**Surface proteins of a Mycobacterium marinum pecA mutant compared with wild type**

PecA (PE_PGRS35) is an aspartic protease exported to the Mycobacterium marinum cell surface by the ESX-5 type VII secretion system, where it cleaves PE_PGRS proteins, often removing the N-terminal PE secretion domain. Surface-associated proteins were extracted with Genapol X-080 from a pecA mutant and from wild type grown the same way, and compared by label-free mass spectrometry with a search that also captured peptides produced by non-tryptic cleavage.

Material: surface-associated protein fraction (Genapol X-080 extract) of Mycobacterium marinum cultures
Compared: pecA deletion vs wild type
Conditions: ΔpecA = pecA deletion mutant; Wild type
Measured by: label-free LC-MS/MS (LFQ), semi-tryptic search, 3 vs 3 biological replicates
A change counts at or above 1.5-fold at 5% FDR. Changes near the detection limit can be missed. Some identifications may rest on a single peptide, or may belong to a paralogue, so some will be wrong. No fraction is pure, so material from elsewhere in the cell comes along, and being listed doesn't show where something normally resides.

Of 1447 proteins tested, 53 were higher and 14 lower in “ΔpecA” than in “Wild type”.

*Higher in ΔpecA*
PE-PGRS family protein (MMAR_4399): 18x, q=0.001; PPE family protein, PPE15_1 (MMAR_1950): 16x, q=0.001; PE family protein (MMAR_1949): 13x, q=0.001; PE-PGRS family protein (MMAR_5339): 11x, q=0.005; PE-PGRS family protein, PE_PGRS2 (MMAR_3728): 11x, q=0.001; PE-PGRS family protein (MMAR_3763): 11x, q=0.001; Conserved hypothetical alanine rich secreted protein (MMAR_5453): 11x, q=0.01; PE-PGRS family protein (MMAR_5294): 10x, q=0.01; PE family protein (MMAR_4280): 10x, q=0.001; PE-PGRS family protein (MMAR_2067): 9.6x, q=0.004; PE-PGRS family protein, PE_PGRS9_4 (MMAR_1195): 9.4x, q=0.01; PE-PGRS family protein (MMAR_2970): 7.2x, q=0.02; PPE family protein (MMAR_4554): 6.9x, q=0.005.
ESAT-6-like protein (esxP): 6.4x, q=0.03; PE-PGRS family protein, PE_PGRS15 (MMAR_5135): 6x, q=0.002; PE-PGRS family protein (MMAR_4562): 6x, q=0.005; PE-PGRS family protein (MMAR_4999): 5.9x, q=0.008; PE-PGRS family protein (MMAR_4995): 5.3x, q=0.008; PE-PGRS family protein (MMAR_0572): 5.3x, q=0.005; PE-PGRS family protein (MMAR_3400): 5.2x, q=0.006; ESAT-6-like protein (esxP_2): 4.8x, q=0.02; PE-PGRS family protein (MMAR_3326): 4.8x, q=0.03; PPE family protein, PPE23 (MMAR_2517): 4.6x, q=0.02; PPE family protein PPE10 (PPE10): 4.4x, q=0.01; PE-PGRS family protein (MMAR_2969): 4.3x, q=0.002; PE-PGRS family protein (MMAR_4270): 4.2x, q=0.004.
PE-PGRS family protein (MMAR_3316): 4.1x, q=0.03; PPE family protein (MMAR_5448): 4.1x, q=0.02; PE-PGRS family protein (MMAR_2274): 4.1x, q=0.04; ESAT-6-like protein (esxP_3): 4.1x, q=0.01; PE-PGRS family protein (MMAR_1161): 3.9x, q=0.02; PE-PGRS family protein (MMAR_4362): 3.6x, q=0.04; PE-PGRS family protein (MMAR_4735): 3.6x, q=0.01; PPE family protein (MMAR_5417): 3.4x, q=0.01; PPE family protein (MMAR_4319): 3.4x, q=0.04; PPE family protein (MMAR_1639): 3.4x, q=0.02; PPE family protein (MMAR_3661): 3.1x, q=0.01; PPE family protein, PPE61_1 (MMAR_3443): 3x, q=0.01; PE-PGRS family protein (MMAR_1207): 2.9x, q=0.03.
PPE family protein, PPE18 (MMAR_4240): 2.8x, q=0.05; PPE family protein (MMAR_0926): 2.7x, q=0.04; Bacterial proteasome activator (MMAR_5335): 2.3x, q=0.02; Antitoxin (MMAR_p19): 2.2x, q=0.04.

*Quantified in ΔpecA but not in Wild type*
PE family protein (MMAR_0111): 3/3 replicates; PPE family protein, PPE31 (MMAR_2683): 3/3 replicates; PPE family protein (MMAR_1460): 3/3 replicates; PE-PGRS family protein (MMAR_3105): 3/3 replicates; PE-PGRS family protein, PE_PGRS1 (MMAR_0299): 3/3 replicates; PE-PGRS family protein, PE_PGRS9_5 (MMAR_0607): 3/3 replicates; PE-PGRS family protein, PE_PGRS39 (MMAR_3550): 3/3 replicates; PE-PGRS family protein, PE_PGRS9_1 (MMAR_2695): 3/3 replicates; PE-PGRS family protein (MMAR_2113): 3/3 replicates; Glutamine synthetase (glnA2): 3/3 replicates.

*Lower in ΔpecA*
Large ribosomal subunit protein uL10 (rplJ): 2.9x, q=0.009; Protein RecA (recA): 2.7x, q=0.006; dTDP-4-dehydrorhamnose reductase (rmlD): 2.6x, q=0.005; Long-chain-fatty-acid--CoA ligase FadD13 (fadD5): 2.3x, q=0.02; Acyl-CoA dehydrogenase FadE17_1 (fadE17_1): 2.3x, q=0.01; Bifunctional protein GlmU (glmU): 2.2x, q=0.01; Cytochrome P450 147G1 Cyp147G1 (cyp147G1): 2.1x, q=0.01; S-adenosylmethionine synthase (metK): 2x, q=0.04; Carbamoyl phosphate synthase small chain (carA): 1.9x, q=0.05; Conserved protein (MMAR_3087): 1.9x, q=0.04; 3-oxoacyl-[acyl-carrier protein] synthase 2 KasB (kasB): 1.9x, q=0.04; Conserved protein (MMAR_5234): 1.8x, q=0.05; Ethanolamine ammonia-lyase small subunit (eutC): 1.8x, q=0.04; Acyl-CoA dehydrogenase FadE20 (fadE20): 1.8x, q=0.04.

The increases are dominated by PE, PE_PGRS and PPE proteins and ESAT-6-like EsxP proteins, led by MMAR_4399 (18.1x) and MMAR_1950 (16.3x), consistent with unprocessed PecA substrates accumulating on the surface. The decreases are modest, mostly under threefold, and involve cytoplasmic enzymes without a clear theme. Protein signals include protease-generated fragments, so a change can partly reflect altered processing and not only amount.